== F13B12.1 (IWS1-like protein) in Caenorhabditis elegans [Q19375] ==

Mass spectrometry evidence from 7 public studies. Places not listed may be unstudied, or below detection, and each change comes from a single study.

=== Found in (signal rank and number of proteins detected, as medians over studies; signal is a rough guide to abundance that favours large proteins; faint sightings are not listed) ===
* whole body: rank 2100 of 5200 (3 studies, 100 to 3300)
* gonad: rank 1700 of 2700 (1 study)
* whole organism: rank 2500 of 4800 (2 studies, 2000 to 2900)
* L4 larva: rank 3600 of 6000 (1 study)

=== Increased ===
* daf-2(e1370) vs wild type, both at day 15 of adulthood, in whole adult C. elegans worms: 20-fold (n=4)
* cisplatin (300 ug/ml, 6 h) vs untreated, in sek-1 mutants, in 1-day-old adult Caenorhabditis elegans sek-1 mutant worms: 1.4-fold (n=4)

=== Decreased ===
* day 5 vs day 1 of adulthood, wild type, in whole adult C. elegans worms: 3.7-fold (n=4)
* day 15 vs day 1 of adulthood, wild type, in whole adult C. elegans worms: 84-fold (n=4)